## TMEM126B, Complex I assembly factor TMEM126B, mitochondrial in Homo sapiens [Q8IUX1]

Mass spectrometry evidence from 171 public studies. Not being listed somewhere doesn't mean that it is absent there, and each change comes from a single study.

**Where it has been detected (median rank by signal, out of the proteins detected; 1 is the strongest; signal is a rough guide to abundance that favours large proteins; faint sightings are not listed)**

* iPSC-derived dopaminergic neurons  #2700 of 8800 (1 study)
* low-grade serous ovarian cancer cells  #2000 of 3400 (1 study)
* NCI-H292 cells  #2800 of 6000 (1 study)
* interventricular septum  #2700 of 5400 (1 study)
* T47D cells  #2900 of 5900 (1 study)
* left ventricle  #3000 of 6200 (3 studies, 1800 to 3100)
* heart left ventricle  #3200 of 6800 (2 studies, 2100 to 4200)
* CD4+ T cells  #3400 of 7700 (1 study)
* trophectoderm-like cells  #3700 of 8600 (1 study)
* heart  #2700 of 4400 (2 studies, 2600 to 2800)
* prostate cancer cells  #3800 of 8400 (2 studies, 3700 to 3800)
* PSN1 cells  #4000 of 8900 (1 study)
* K562 cells  #3500 of 7100 (7 studies, 2100 to 5600)
* left atrium  #3100 of 5300 (1 study)
* 22Rv1 cells  #3100 of 5400 (2 studies, 3100 to 3200)
* MCF7 cells  #3600 of 7200 (4 studies, 3300 to 5100)
* keratinocytes  #2800 of 4300 (1 study)
* primary hepatocytes  #3200 of 5400 (2 studies, 2800 to 3600)
* CD4+ CAR-T cells  #3200 of 5100 (1 study)
* VCaP cells  #3500 of 6300 (2 studies, 2600 to 4400)
* right atrium  #3200 of 5200 (2 studies)
* MCF10A cells  #3800 of 7200 (3 studies, 2600 to 4600)
* LP-1 cells  #4100 of 8100 (1 study)
* BE(2)-C cells  #4000 of 7400 (1 study)
* MM.1S cells  #3400 of 5400 (3 studies, 2700 to 4700)
* LNCaP cells  #4100 of 7700 (2 studies, 3700 to 4500)
* OPM-2 cells  #4200 of 8100 (1 study)
* iPSC-derived midbrain dopaminergic neurons  #3900 of 6800 (2 studies, 3700 to 4000)
* urothelial cells (Homo sapiens with BK polyomavirus)  #4100 of 7500 (1 study)
* myocardium  #3600 of 6000 (1 study)
* urothelial cells  #4100 of 7500 (1 study)
* cerebral organoids  #3800 of 6500 (2 studies, 2500 to 5100)
* HLE-B3 cells  #3200 of 4600 (1 study)
* SW1990 cells  #4000 of 7000 (1 study)
* OV231 cells  #4100 of 7200 (1 study)
* prostate cancer organoids  #4100 of 7100 (1 study)
* renal proximal tubular epithelial cells  #4200 of 7500 (1 study)
* SH-SY5Y cells  #4300 of 7700 (2 studies, 3500 to 5100)
* renal proximal tubular epithelial cells (Homo sapiens with BK polyomavirus)  #4300 of 7500 (1 study)
* OECM-1 cells  #4100 of 6700 (1 study)
* HAP1 cells  #4500 of 8300 (2 studies, 3100 to 5900)
* HEK293T cells  #4600 of 8500 (6 studies, 2900 to 5900)
* LS174T cells  #3900 of 6000 (1 study)
* THP-1 cells  #3900 of 6200 (1 study)
* KYSE-270 cells  #4600 of 8300 (1 study)
* iPSC-derived astrocytes  #3900 of 6000 (2 studies, 3300 to 4600)
* CD8+ CAR-T cells  #4000 of 6400 (1 study)
* HepG2 cells  #4600 of 8200 (8 studies, middle half 4400 to 4700)
* MEG-01 cells  #4300 of 7300 (2 studies, 3700 to 5000)
* PC-3 cells  #4500 of 7700 (2 studies, 3300 to 5700)
* HMy2.C1R cells  #4500 of 7700 (1 study)
* induced pluripotent stem cells  #4600 of 8000 (4 studies, 3800 to 5800)
* HEK293 cells  #4400 of 7200 (11 studies, middle half 3800 to 5200)
* embryonic stem cells  #4300 of 6900 (1 study)
* SK-MEL-28 cells  #5400 of 11000 (1 study)
* iPSC-derived cardiomyocytes  #5500 of 11000 (1 study)
* colorectal cancer organoids  #4200 of 6200 (1 study)
* jejunal enterocytes  #4200 of 6200 (1 study)
* LX-2 cells  #4500 of 7300 (2 studies, 4200 to 4900)
* PEO1 cells  #4200 of 6300 (1 study)
* iPSC-derived midbrain progenitor cells  #4400 of 6700 (1 study)
* MEL202 R625G-DEG cells  #4800 of 7900 (1 study)
* HCT116 cells  #4700 of 7700 (6 studies, 2900 to 6400)
* 1321N1 cells  #5600 of 11000 (1 study)
* Calu-3 cells  #4700 of 7400 (2 studies, 4200 to 5100)
* PANC-1 cells  #4900 of 8200 (2 studies, 4200 to 5700)
* SW480 cells  #5100 of 8500 (3 studies, 3600 to 5400)
* T-REx-293 cells  #5200 of 8900 (1 study)
* lung endothelial cells  #5100 of 8500 (1 study)
* HaCaT cells  #5300 of 9000 (2 studies, 4900 to 5700)
* Ramos cells  #4500 of 6600 (1 study)
* Jurkat cells  #5100 of 8400 (3 studies, 4500 to 5200)
* U2OS cells  #5000 of 8000 (3 studies, 3700 to 5300)
* iPSC-derived neurons  #5100 of 8200 (2 studies, 4800 to 5300)
* cardiac endothelial cells  #5200 of 8400 (1 study)
* prefrontal cortex  #5200 of 8500 (1 study)
* colon organoids  #5100 of 7500 (1 study)
* LS180 cells  #6200 of 11000 (1 study)
* LS1034 cells  #5300 of 7900 (1 study)
* HT-29 cells  #5700 of 9100 (3 studies, 2400 to 5700)
* NCI-H660 cells  #5800 of 9500 (1 study)
* colorectal tumor  #5900 of 10000 (1 study)
* MDA-MB-231 cells  #5800 of 9500 (2 studies, 5400 to 6200)
* gastric cancer cell lines  #5200 of 7500 (1 study)
* Huh7 cells  #5400 of 8200 (5 studies, 3700 to 6600)
* aortic endothelial cells  #5500 of 8600 (1 study)
* SK-N-BE(2) cells  #5200 of 7600 (1 study)
* kidney endothelial cells  #5500 of 8500 (1 study)
* A549 cells  #5600 of 8400 (2 studies, 5000 to 6100)
* KCNR cells  #5800 of 8700 (1 study)
* ovarian tumor  #5900 of 8900 (1 study)
* endothelial colony forming cells  #5700 of 8300 (1 study)
* HT-1080 cells  #5700 of 8200 (1 study)
* blood outgrowth endothelial cells  #5700 of 8300 (1 study)
* brain endothelial cells  #5800 of 8500 (1 study)
* MAST109 cells  #5900 of 8700 (1 study)
* liver endothelial cells  #5900 of 8400 (1 study)
* MIA PaCa-2 cells  #5900 of 8600 (1 study)
* MDA-MB-468 cells  #6700 of 11000 (1 study)
* Merkel cell carcinoma xenograft tumor (Homo sapiens with Mus musculus)  #6600 of 11000 (1 study)
* Mast97 cells  #6000 of 8700 (1 study)
* SW1463 cells  #6000 of 8600 (1 study)

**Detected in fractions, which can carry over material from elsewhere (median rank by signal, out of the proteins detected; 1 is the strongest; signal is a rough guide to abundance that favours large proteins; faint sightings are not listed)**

* HEK293T cells, mitochondria  #780 of 2800 (1 study)

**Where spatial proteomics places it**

* mitochondrion  NCI-H1568 cells, NCI-H1975 cells, NCI-H2009 cells, NCI-H727 cells, Flp-In 293 cells, HEK293 cells, THP-1 cells
* mitochondrial membrane  HCC827 cells, MCF7 cells, NCI-H322 cells, U251 cells

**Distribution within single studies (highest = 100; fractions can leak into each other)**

* T47D cells 100, SUM149PT cells 66, MCF7 cells 58, HCC1419 cells 58, down to MDA-MB-157 cells 40
* MDA-MB-468 cells 100, MDA-MB-453 cells 88, HCC2157 cells 80, MDA-MB-231 cells 69, down to SUM185PE cells 43
* fractions of MDA-MB-231 cells: motile vesicles 100, blebbisomes 91, large extracellular vesicles 22

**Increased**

* 22Rv1 prostate cancer cells vs benign RWPE-1 cells, both in MEM [human 22Rv1 prostate cancer cells vs human RWPE-1 benign prostate epithelial cells]: 1.6-fold (n=3)
* thalidomide-degrader-resistant vs parental [human A1847 ovarian cancer cells]: 1.9-fold (n=4)
* EBV infection (2 days) vs uninfected [primary B cells isolated from human peripheral blood and cultured]: 2.1-fold (n=3)
* EBV infection (4 days) vs uninfected [primary B cells isolated from human peripheral blood and cultured]: 1.9-fold (n=3)
* EBV infection (7 days) vs uninfected [primary B cells isolated from human peripheral blood and cultured]: 1.9-fold (n=3)
* EBV infection (14 days) vs uninfected [primary B cells isolated from human peripheral blood and cultured]: 2-fold (n=3)
* EBV infection (28 days) vs uninfected [primary B cells isolated from human peripheral blood and cultured]: 2-fold (n=3)
* directed maturation protocol vs serum-free protocol [human pluripotent stem cell-derived cardiac organoids]: 1.6-fold (n=4)
* 5 µM FRB44 vs untreated [patient-derived GNS166 glioma stem cells cultured as adherent neural stem cell cultures]: 1.7-fold (n=4)
* 5 µM FRB56 vs untreated [patient-derived GNS166 glioma stem cells cultured as adherent neural stem cell cultures]: 2-fold (n=4)
* hypoxia (1% O2, 1 week) vs normoxia (21% O2) [human HEK293 wild-type cells]: 1.8-fold (n=3)
* Torin2 (24 h) vs DMSO [human HMC3 microglial cells]: 1.7-fold (n=3)
* day 13 of differentiation vs day 0 iPSCs [human Ff-I01 iPSCs differentiated into hepatocyte-like cells in 2D culture]: 1.5-fold (n=3)
* day 17 of differentiation vs day 0 iPSCs [human Ff-I01 iPSCs differentiated into hepatocyte-like cells in 2D culture]: 2.7-fold (n=2)
* day 21 of differentiation vs day 0 iPSCs [human Ff-I01 iPSCs differentiated into hepatocyte-like cells in 2D culture]: 2.1-fold (n=3)
* basal-out suspension culture vs Matrigel culture, both in differentiation medium for 6 days [human jejunal enteroids derived from adult stem cells]: 2-fold (n=4)
* apical-out suspension culture vs Matrigel culture, both in differentiation medium for 6 days [human jejunal enteroids derived from adult stem cells]: 2.1-fold (n=4)
* LNCaP prostate cancer cells vs benign RWPE-1 cells, both in MEM [human LNCaP prostate cancer cells vs human RWPE-1 benign prostate epithelial cells]: 2.4-fold (n=3)
* PC3 prostate cancer cells vs benign RWPE-1 cells, both in MEM [human PC3 prostate cancer cells vs human RWPE-1 benign prostate epithelial cells]: 1.9-fold (n=3)
* retinoic acid in 10% FBS for 6 days vs undifferentiated [human SH-SY5Y neuroblastoma cells]: 3-fold (n=3)
* retinoic acid then retinoic acid plus TPA in 10% FBS for 6 days vs undifferentiated [human SH-SY5Y neuroblastoma cells]: 2.3-fold (n=3)
* retinoic acid in 3% FBS for 6 days vs undifferentiated [human SH-SY5Y neuroblastoma cells]: 2.8-fold (n=3)
* long-term endurance training vs untrained, in men [vastus lateralis skeletal muscle of adult men]: 1.9-fold (n=9)
* 100 mM ethanol for 48 h vs untreated [human VL-17A cells (HepG2 derivative overexpressing alcohol dehydrogenase and CYP2E1)]: 1.5-fold (n=5)

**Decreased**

* PeS-9 (4 µM, 48 h) vs DMSO vehicle [human 22Rv1 prostate cancer cells]: 2.3-fold (n=3)
* adrenocortical tumour vs normal adrenal tissue [adrenal gland tissue from children]: 1.7-fold (n=32)
* nsp15 H235A EndoU mutant vs wild-type SARS-CoV-2 (72 h) [human stem cell-derived lung alveolar type II epithelial cells]: 1.6-fold (n=3)
* LPS (24 h) vs untreated [differentiated polarized monolayers of human ARPE-19 cells]: 1.3-fold (n=3)
* SARS-CoV-2 infection (24 h) vs mock [human Calu-3 cells]: 1.4-fold (n=3)
* BI03058451 (1 µM, 24 h) vs DMSO [human HEK293 cells]: 1.4-fold (n=3)
* cycloheximide (100 µg/ml, 24 h) vs DMSO [human HEK293 cells]: 1.5-fold (n=3)
* CC-885 (1 µM, 24 h) vs DMSO [human HEK293 cells]: 1.5-fold (n=3)
* COX6B1 knockout vs wild type [human HEK293 cells]: 1.6-fold (n=3)
* diclofenac vs DMSO vehicle [human HepG2 hepatoma cells]: 1.7-fold (n=3)
* 25 µM mitragynine (24 h) vs DMSO vehicle [human HT-29 colorectal adenocarcinoma cells]: 2.2-fold (n=5)
* day 7 of neuronal induction vs undifferentiated iPSCs [human iPSC-derived cells carrying doxycycline-inducible NGN2, cultured feeder-free]: 1.6-fold (n=3)
* long-term estrogen-deprived (LTED) cells in their own estrogen-free medium vs parental cells in normal medium [human MCF7 breast cancer cells]: 1.5-fold (n=3)
* day 3 vs day 0 of neuronal induction, 3D culture [human ReNcell neural stem cells differentiated into neurons]: 1.7-fold (n=2)
* day 8 vs day 0 of neuronal induction, 3D culture [human ReNcell neural stem cells differentiated into neurons]: 1.8-fold (n=2)
* day 18 vs day 0 of neuronal induction, 3D culture [human ReNcell neural stem cells differentiated into neurons]: 1.4-fold (n=2)
* 10 µM TBBPA vs DMSO (8 days) [in vitro differentiated human SGBS adipocytes]: 2-fold (n=4)
* temozolomide for 21 days vs untreated [human U251 glioblastoma cells under continuous temozolomide treatment]: 2-fold (n=5)

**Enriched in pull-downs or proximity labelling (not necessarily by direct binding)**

* modified AMANZI A RNA pull-down vs sense control RNA pull-down [RNA pull-downs from nuclear extract of human cultured cells]: quantified only in AMANZI A modified (n=3)
* NDUFA9 pull-down vs mitochondrial-targeted control, empty vector, DMSO [streptavidin pull-downs of mitochondrial fractions from human cultured cells expressing TurboID (BF) fusions]: 2.9-fold (n=3)
* ADAR1 p150 EAA mutant bait vs GFP control bait, no interferon [tagged-bait pull-downs from human Flp-In T-REx 293 cells]: quantified only in p150 EAA untreated (n=3)
* wild-type GCase pull-down vs empty vector control [anti-FLAG pull-downs from human Flp-In T-REx HEK293 cells inducibly expressing V5-FLAG-tagged GCase or empty vector]: 7.4-fold (n=2)
* E326K GCase pull-down vs empty vector control [anti-FLAG pull-downs from human Flp-In T-REx HEK293 cells inducibly expressing V5-FLAG-tagged GCase or empty vector]: 10-fold (n=2)
* L444P GCase pull-down vs empty vector control [anti-FLAG pull-downs from human Flp-In T-REx HEK293 cells inducibly expressing V5-FLAG-tagged GCase or empty vector]: 7.1-fold (n=2)
* TOMM22-FLAG pull-down vs empty vector pull-down [anti-FLAG pull-downs from mitochondria of human HEK293T cells]: 2.2-fold (n=4)
* TOMM22-FLAG pull-down vs empty vector pull-down, both after tBu-PhoX crosslinking [anti-FLAG pull-downs from mitochondria of human HEK293T cells]: quantified only in TOMM22-FLAG crosslinked (n=5)
* wild-type envelope pull-down vs control pull-down [anti-FLAG pull-downs from human Huh7 cells expressing FLAG-tagged dengue virus envelope protein]: quantified only in Huh7 WT E (n=3)
* E273T envelope pull-down vs control pull-down [anti-FLAG pull-downs from human Huh7 cells expressing FLAG-tagged dengue virus envelope protein]: quantified only in Huh7 E273T (n=3)
* mEGFP-SEC22B pull-down vs mEGFP alone pull-down [GFP-Trap pull-downs from lentivirally transduced human HUVECs]: quantified only in SEC22B-GFP (n=3)
* StcE E447D pull-down vs unenriched lysate [StcE E447D mucin pull-downs from human K562 leukemia cell lysate vs human K562 leukemia cell lysate]: 11-fold (n=3)

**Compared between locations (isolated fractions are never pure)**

* density fraction 7 (mitochondria-enriched EVs) vs fraction 4 (endo-lysosomal-enriched EVs) [extracellular vesicles isolated by density gradient from postmortem brain tissue of individuals with Alzheimer's disease]: 11-fold higher (n=8)
* HepG2 cells vs PH5CH hepatocytes [Homo sapiens]: 2.4-fold higher (n=3)